Mus musculus Tma7 (Translation machinery-associated protein 7)

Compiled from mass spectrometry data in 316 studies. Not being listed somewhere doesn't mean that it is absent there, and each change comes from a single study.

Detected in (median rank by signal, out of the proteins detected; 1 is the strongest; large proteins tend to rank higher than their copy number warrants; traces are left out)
- neural retina — no. 200 of 6200 (2 studies, 120 to 270)
- retina — no. 200 of 4500 (12 studies, middle half 110 to 860)
- pancreatic cancer organoids — no. 270 of 5100 (1 study)
- mast cells — no. 310 of 6600 (1 study)
- pelvis — no. 340 of 6100 (1 study)
- femur — no. 400 of 6200 (1 study)
- CD4+ T cells — no. 440 of 7100 (7 studies, 26 to 2600)
- marginal zone B cells — no. 380 of 4900 (1 study)
- splenic marginal zone B cells — no. 380 of 4900 (1 study)
- intestine — no. 490 of 7800 (2 studies, 420 to 560)
- cultured microglia — no. 470 of 7000 (1 study)
- forearm bone — no. 450 of 6400 (1 study)
- leukemia stem cells — no. 480 of 6100 (2 studies, 380 to 570)
- pancreatic cancer cells — no. 530 of 7100 (1 study)
- E0771 cells — no. 510 of 6000 (1 study)
- small cell lung cancer cells — no. 640 of 5700 (1 study)
- tenocytes — no. 670 of 6200 (1 study)
- pancreas — no. 720 of 7000 (3 studies, 200 to 1600)
- kidney glomerulus — no. 810 of 8800 (1 study)
- calvaria — no. 600 of 4600 (1 study)
- blood myeloid cells — no. 740 of 6000 (1 study)
- CD8+ T cells — no. 800 of 6500 (12 studies, middle half 380 to 1700)
- hepatoma cells — no. 930 of 8600 (1 study)
- thymus — no. 920 of 7900 (2 studies, 750 to 1100)
- rod photoreceptors — no. 340 of 1100 (1 study)
- MEF cells — no. 760 of 5100 (1 study)
- spleen B cells — no. 820 of 5900 (2 studies, 790 to 860)
- natural killer cells — no. 740 of 4600 (2 studies, 360 to 1100)
- spleen — no. 970 of 7800 (8 studies, middle half 800 to 1200)
- hematopoietic progenitor cells — no. 940 of 6600 (1 study)
- posterior presomitic mesoderm — no. 1000 of 7400 (1 study)
- microglia — no. 1100 of 7200 (4 studies, 99 to 2200)
- bone marrow neutrophils — no. 760 of 3400 (1 study)
- blastocyst — no. 890 of 4300 (4 studies, 690 to 2900)
- muscle-tendon junction — no. 800 of 3400 (1 study)
- cardiac endothelial cells — no. 630 of 2100 (1 study)
- Hoxb8 progenitor cells — no. 950 of 4800 (1 study)
- bone marrow — no. 1100 of 5700 (2 studies, 560 to 1600)
- cardiac outflow tract — no. 1100 of 6200 (1 study)
- anterior presomitic mesoderm — no. 1200 of 7500 (1 study)
- embryonic cerebral cortex — no. 1100 of 6200 (2 studies, 740 to 1500)
- Paneth cells — no. 1000 of 4600 (1 study)
- somites — no. 1300 of 7500 (1 study)
- peritoneal macrophages — no. 1300 of 6800 (1 study)
- visceral adipose tissue — no. 1200 of 6300 (2 studies, 430 to 2000)
- prostate — no. 860 of 3100 (2 studies, 550 to 1200)
- blood basophils — no. 950 of 3700 (1 study)
- pluripotent stem cells — no. 1300 of 7000 (1 study)
- Paneth cells (Mus musculus with Salmonella enterica) — no. 1100 of 4600 (1 study)
- bone marrow monocytes — no. 1100 of 4100 (1 study)
- Hoxb8-FL cells — no. 890 of 2600 (1 study)
- AML12 cells — no. 1400 of 5800 (2 studies, 1000 to 1700)
- T cells — no. 1500 of 6100 (3 studies, 1200 to 2500)
- cerebellum — no. 1600 of 6900 (3 studies, 870 to 1900)
- lineage-negative bone marrow cells — no. 1200 of 4000 (1 study)
- hypothalamus — no. 1600 of 6700 (4 studies, 750 to 2700)
- Hoxb8-derived neutrophils — no. 1200 of 3900 (1 study)
- skin fibroblasts — no. 1500 of 5400 (1 study)
- Th2 cells — no. 1700 of 7200 (2 studies, 1100 to 2200)
- gonadal white adipocytes — no. 1800 of 7600 (1 study)
- brain endothelial cells — no. 1800 of 7200 (1 study)
- bone marrow pro/pre-B cells — no. 1400 of 4200 (1 study)
- epididymal white adipose tissue — no. 1600 of 5500 (4 studies, 1300 to 3100)
- subcutaneous adipose tissue — no. 1700 of 6200 (2 studies, 580 to 2800)
- soleus muscle — no. 1500 of 5000 (3 studies, 1300 to 3000)
- Hepa 1-6 cells — no. 1900 of 7800 (1 study)
- Ba/F3 cells — no. 1600 of 5700 (1 study)
- MPC3 cells — no. 1100 of 2500 (1 study)
- aorta — no. 1400 of 4200 (2 studies, 1400 to 1500)
- BMA3.1A7 cells — no. 1700 of 5500 (1 study)
- blood progenitor cells — no. 2000 of 8300 (1 study)
- muscle stem cells — no. 1700 of 5900 (2 studies, 1200 to 2300)
- quadriceps muscle — no. 1300 of 3100 (3 studies, 280 to 1900)
- cortical GFP-negative cells — no. 1500 of 4700 (1 study)
- embryonic stem cells — no. 1700 of 5500 (18 studies, middle half 1000 to 2100)
- abscess interface (Mus musculus with Staphylococcus aureus) — no. 1100 of 2200 (1 study)
- IMG microglial cells — no. 2000 of 7700 (2 studies, 1800 to 2200)
- GT1-7 cells — no. 1400 of 3700 (1 study)
- colon — no. 2100 of 8200 (4 studies, 820 to 2700)
- stomach — no. 2100 of 8000 (2 studies, 1200 to 3000)
- embryo — no. 1700 of 5400 (2 studies, 790 to 2700)
- CGR8 cells — no. 1800 of 6000 (1 study)
- immortalized bone marrow-derived macrophages — no. 1900 of 6300 (1 study)
- head — no. 1900 of 5800 (1 study)
- spinal cord — no. 1800 of 5300 (2 studies, 1500 to 2100)
- peripheral nerve — no. 1400 of 2900 (1 study)
- Neuro-2a cells — no. 2100 of 7200 (2 studies, 1800 to 2500)
- B cells — no. 2000 of 6000 (3 studies, 370 to 4400)
- spinal cord macrophages — no. 2300 of 8400 (1 study)
- BV-2 cells — no. 2200 of 7100 (2 studies, 470 to 3800)
- spinal cord stem cell cultures — no. 1800 of 4900 (1 study)
- cytotoxic T cells — no. 2100 of 6800 (3 studies, 1400 to 3000)
- synovial fluid cells — no. 1400 of 3100 (1 study)
- embryonic fibroblasts — no. 1800 of 5100 (14 studies, middle half 1200 to 3000)
- cortical neurons — no. 1900 of 5500 (4 studies, 700 to 4000)
- jejunum — no. 2200 of 6700 (2 studies, 2000 to 2400)
- RAW264.7 cells — no. 1900 of 5300 (3 studies, 1700 to 2000)
- bone marrow-derived macrophages — no. 2100 of 6300 (6 studies, 1200 to 3600)
- lung tumor — no. 2000 of 5500 (1 study)
- late 1-cell embryo — no. 2000 of 5200 (2 studies, 1400 to 2600)
- preMegE bone marrow progenitors — no. 1800 of 4200 (1 study)
- neocortex — no. 2000 of 5100 (1 study)
- brown adipose tissue — no. 2200 of 6100 (3 studies, 1900 to 3000)
- MII oocytes — no. 2100 of 5200 (2 studies, 1500 to 2700)
- sciatic nerve — no. 2300 of 6400 (5 studies, 1300 to 3100)
- J774A.1 cells — no. 2300 of 5900 (1 study)
- lung neutrophils — no. 1800 of 3800 (1 study)
- skeletal muscle — no. 1900 of 4200 (6 studies, 480 to 2200)
- cardiomyocytes — no. 2200 of 5800 (2 studies, 2100 to 2400)
- lung — no. 2400 of 6800 (8 studies, middle half 2000 to 3100)
- Pfa1 embryonic fibroblasts — no. 1300 of 1900 (1 study)
- cerebral cortex — no. 2400 of 6500 (4 studies, 1300 to 4000)
- heart — no. 2200 of 4900 (13 studies, middle half 1500 to 2400)
- tendon — no. 1900 of 3600 (1 study)
- osteoclasts — no. 1800 of 3400 (1 study)
- gastrocnemius muscle — no. 2100 of 4300 (2 studies, 2000 to 2100)
- alveolar macrophages — no. 2000 of 4000 (1 study)
- bone marrow inflammatory monocytes — no. 2700 of 6700 (1 study)
- diaphragm — no. 2600 of 6100 (1 study)
- intestinal organoids — no. 2400 of 5300 (2 studies, 2100 to 2700)
- late 2-cell embryo — no. 2400 of 5200 (2 studies, 2200 to 2600)
- pancreatic islets — no. 3000 of 8400 (3 studies, 1600 to 4000)
- NIH-3T3 cells — no. 2400 of 5300 (4 studies, 2000 to 2700)
- muscle — no. 2000 of 3500 (1 study)
- hippocampal graft (Homo sapiens with Mus musculus) — no. 2900 of 7600 (1 study)
- liver — no. 2500 of 5700 (34 studies, middle half 1400 to 3400)
- gastruloids — no. 2400 of 5000 (1 study)
- kidney — no. 2900 of 7400 (7 studies, 310 to 3600)
- spermatogonia — no. 2300 of 4600 (1 study)
- left ventricle — no. 2500 of 5100 (2 studies, 2100 to 2800)
- Th17 cells — no. 2700 of 6000 (1 study)
- primary myoblasts — no. 2700 of 6000 (1 study)
- right atrium — no. 2600 of 5500 (2 studies, 1800 to 3500)
- kidney medullary cells — no. 2300 of 4200 (1 study)
- left atrium — no. 2600 of 5300 (2 studies, 1600 to 3500)
- lymph node T cells — no. 3000 of 7000 (1 study)
- brain — no. 2900 of 6800 (14 studies, middle half 2100 to 4200)
- cancer-associated fibroblasts — no. 2700 of 5500 (1 study)
- B16 cells — no. 2800 of 5600 (1 study)
- Y1 cells — no. 2300 of 3400 (1 study)
- heart left ventricle — no. 2600 of 4200 (1 study)
- hippocampus — no. 3200 of 6400 (4 studies, 1200 to 4000)
- fibroblasts — no. 3200 of 6400 (2 studies, 2900 to 3500)
- LLC cells — no. 3000 of 5500 (1 study)
- cecum — no. 2600 of 4200 (1 study)
- primary hepatocytes — no. 2800 of 4900 (2 studies, 2700 to 3000)
- small intestine epithelium — no. 2700 of 4200 (2 studies, 2400 to 2900)
- dorsal root ganglion — no. 3600 of 7600 (2 studies)
- intestinal epithelial cells — no. 3600 of 7300 (1 study)
- thalamus — no. 4000 of 8800 (1 study)
- B16-F10 cells — no. 3700 of 7400 (1 study)
- sublingual gland — no. 2700 of 3900 (1 study)
- right ventricle — no. 3100 of 5100 (1 study)
- preCFU-E bone marrow progenitors — no. 2900 of 4400 (1 study)
- spinal cord neural stem cells — no. 3200 of 5400 (1 study)
- mIMCD-3 cells — no. 3100 of 4700 (1 study)
- cortical neurons (Mus musculus with West Nile virus) — no. 3200 of 4800 (1 study)
- thoracic aorta — no. 4200 of 7900 (1 study)
- prefrontal cortex — no. 3500 of 5100 (1 study)
- striatum — no. 4800 of 8300 (2 studies, 4100 to 5400)
- liver sinusoidal endothelial cells — no. 4400 of 6500 (1 study)
- colon epithelial cells — no. 4600 of 6800 (1 study)
- primary neurons — no. 6000 of 9200 (1 study)

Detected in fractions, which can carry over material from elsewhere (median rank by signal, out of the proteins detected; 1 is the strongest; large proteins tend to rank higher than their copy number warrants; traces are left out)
- pancreas, peptide fraction (molecular weight cut-off filtrate) — no. 70 of 510 (1 study)
- retina outer nuclear layer, outer nuclear layer — no. 220 of 3200 (1 study)
- bone marrow neutrophils, neutrophil extracellular traps — no. 320 of 4600 (1 study)
- mesothelial cells, cytosol — no. 380 of 4200 (1 study)
- bone marrow neutrophils, neutrophil extracellular traps (Mus musculus with SFTS virus) — no. 470 of 4200 (1 study)
- retina photoreceptor segments, photoreceptor segments — no. 540 of 3000 (1 study)
- liver, membranes — no. 710 of 3500 (1 study)
- small intestinal epithelial cells, cytosol — no. 990 of 4900 (1 study)
- liver, nuclear extract — no. 1200 of 6500 (1 study)
- bone marrow, cytoplasm — no. 1300 of 7300 (1 study)
- brown adipocytes, mitochondria — no. 920 of 3200 (1 study)
- cortical neuron neurites, neurites — no. 1100 of 4500 (1 study)
- embryonic stem cells, nucleus — no. 1500 of 6700 (1 study)
- kidney, nuclear extract — no. 1700 of 7200 (1 study)
- gonadal white adipocytes, culture medium — no. 2000 of 6900 (1 study)

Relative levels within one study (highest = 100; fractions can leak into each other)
- blastocyst 100, morula 65, 8-cell embryo 35, 4-cell embryo 32, down to late 2-cell embryo 25
- skeletal muscle 100, muscle-tendon junction 53, tendon 16
- microglia 100, cultured microglia 21, BV-2 cells 17
- sciatic nerve 100, dorsal spinal cord 76, dorsal root ganglion 35
- fractions of 4T1 cells: motile vesicles 100, small extracellular vesicles 91, blebbisomes 76, large extracellular vesicles 30, down to 2800 g pellet 16

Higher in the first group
- mouse embryonic fibroblasts and early iPSC colonies during reprogramming with Yamanaka factors | day 3 vs day 0 of reprogramming, wild-type | 2.8x (n=3)
- mouse embryonic fibroblasts and early iPSC colonies during reprogramming with Yamanaka factors | day 3 vs day 0 of reprogramming, CYLD-deficient | 1.9x (n=3)
- mouse embryonic stem cells (E14TG2a) differentiated towards epiblast-like cells | 48 h of epiblast-like cell induction vs untreated | 1.5x (n=4)
- forepaws of mice | RDEB vs wild type, 3-4 weeks old | 3.7x (n=3)
- mouse embryonic stem cell-derived gastruloids | 96 h vs 0 h | 1.5x (n=3)
- immortalized mouse macrophages (wild type) | LPS (6 h) vs untreated | 4.2x (n=3)
- allograft tumors of mouse melanoma cells grown in C57BL/6 mice | Ndufs4 knockout vs non-targeting control | 2.9x (n=4)
- mouse oocytes and preimplantation embryos | morula vs 8-cell embryo | 1.8x (n=3)
- oocytes isolated from mouse ovaries | postnatal day 15 vs day 10 | 3.1x (n=6)
- sciatic nerve of C57BL/6J mice | 14-week-old vs 4-week-old females | 1.7x (n=3)

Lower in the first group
- primary B cells from mouse lymph nodes, activated in culture | LPS + IL-4 stimulation vs naive | 2.9x (n=3)
- primary B cells from mouse lymph nodes | activated vs naive | 1.9x (n=3)
- CD19+ B cells sorted from lymph nodes of adult C57BL/6 mice | LPS and IL-4 (24 h) vs naive | 2.5x (n=3)
- B cells purified from lymph nodes of adult C57BL/6 mice | anti-CD40 + IL-4 (40 h) vs naive | 2.5x (n=3)
- B cells purified from lymph nodes of adult C57BL/6 mice | anti-IgM (40 h) vs naive | 2.5x (n=3)
- B cells purified from lymph nodes of adult C57BL/6 mice | anti-IgM + anti-CD40 (40 h) vs naive | 4.9x (n=3)
- B cells purified from lymph nodes of adult C57BL/6 mice | anti-IgM + anti-CD40 + IL-4 (40 h) vs naive | 4x (n=3)
- B cells purified from lymph nodes of adult C57BL/6 mice | anti-IgM + IL-4 (40 h) vs naive | 3.3x (n=3)
- sorted CD45-intermediate B220-intermediate IgM-negative pro- and pre-B cell precursors from bone marrow of mice | leukemia with heterozygous mutant IL7R vs control pro/pre-B cells | 2.5x (n=3)
- brain of C57BL/6J mice | 4 weeks vs 1 week of age | 2.5x (n=9)
- primary CD4+ T cells from mice transduced with an empty vector | CD3/CD28 activation for 24 h vs non-stimulated, empty vector | 1.6x (n=4)
- primary CD4+ T cells from mice transduced with an empty vector | CD3/CD28 activation for 48 h vs non-stimulated, empty vector | 1.6x (n=4)
- CD8+ T cells from wild-type mice | CD3/CD28 stimulation for 48 h vs not stimulated, Foxk1 knockout | 2.1x (n=4)
- mouse embryonic fibroblasts and early iPSC colonies during reprogramming with Yamanaka factors | CYLD-deficient vs wild-type, day 3 of reprogramming | 2.4x (n=3)
- mouse embryonic fibroblasts and early iPSC colonies during reprogramming with Yamanaka factors | CYLD-deficient vs wild-type, day 4 of reprogramming | 2.5x (n=3)
- mini-gut organoids grown from mouse Lgr5+ intestinal stem cells in Matrigel | differentiated enterocyte-like state (Wnt inhibition with IWP-2) vs crypt-like state (Wnt stimulation with CHIR99021) | 1.7x (n=3)
- mini-gut organoids grown in Matrigel from mouse Lgr5+ intestinal stem cells | differentiated (Wnt inhibition, IWP-2) vs crypt-like (Wnt stimulation, CHIR99021) | 1.7x (n=3)
- kidney of C57BL/6J mice | 4 weeks vs 1 week of age | 2.4x (n=10)
- quiescent primary lung fibroblasts from mice, grown to confluence in culture | 32 °C vs 37 °C, both in 350 mOsm/l medium | 1.9x (n=2)
- mouse embryonic fibroblast (MEF) cells | osmotic stress (sucrose 450 mosm/L, 24 h) vs control medium, both mock transfected | 2.7x (n=5)
- mouse embryonic fibroblast (MEF) cells | osmotic stress (sucrose 450 mosm/L, 24 h) vs control medium, both Bpgm knockdown | 2.6x (n=5)
- oocytes isolated from mouse ovaries | postnatal day 5 vs day 2 | 1.7x (n=6)
- neural retina of mice | AdipoR1 knockout vs wild type | 2.6x (n=6)
- retina of dark-reared C57BL/6J mice at about postnatal day 37 | rd10 retinal degeneration vs wild type, both dark-reared | 1.7x (n=4)
- flow-sorted splenic CD4+ T cells from Plasmodium chabaudi-infected mice at day 6 of infection | activated (CD11a-positive) vs control (CD11a-negative) CD4+ T cells, in wild-type mice | 1.5x (n=3)
- subcutaneous white adipose tissue of male C57BL/6J mice | cold (5 °C) vs thermoneutral (30 °C), 3 weeks | 1.7x (n=5)
- murine T cells | hypoxia vs normoxia, wild type | 1.6x (n=4)

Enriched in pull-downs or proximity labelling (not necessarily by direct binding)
- anti-FLAG pull-downs from Eif4a2-knockout mouse embryonic stem cells | FLAG-Eif4a2 isoform 1 pull-down vs empty FLAG vector | 12x (n=3)
- nucleic acid affinity pull-downs from lysates of mouse RAW 264.7 macrophages | double-stranded ISD vs single-stranded ISD DNA | quantified only in dsISD DNA (n=4)
- nucleic acid affinity pull-downs from lysates of mouse RAW 264.7 macrophages | RNA:ISD hybrid vs single-stranded ISD DNA | quantified only in RNA:DNA hybrid (n=4)

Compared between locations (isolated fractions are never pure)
- extracellular vesicles from mouse 4T1 breast cancer cells | MoVes vs large EVs | 3x higher (n=3)
- Mus musculus | brain capillary fraction vs whole brain lysate | quantified only in whole brain (n=4)
- Mus musculus | dorsal spinal cord vs dorsal root ganglia | 2x higher (n=6)
- Mus musculus nuclear extract | kidney vs liver, ZT4 | 1.6x lower (n=3)
- Mus musculus | Lgr5-high cells vs Lgr5-low cells | 1.6x higher (n=12)
- Mus musculus | preCFU-E vs preMegE, both wild type | 1.9x lower (n=3)
- Mus musculus | outer nuclear layer vs photoreceptor segments, in control mice | 2.8x higher (n=6)
- soleus muscle of mice, dissected into parts | tendon vs central muscle | 7.4x lower (n=4)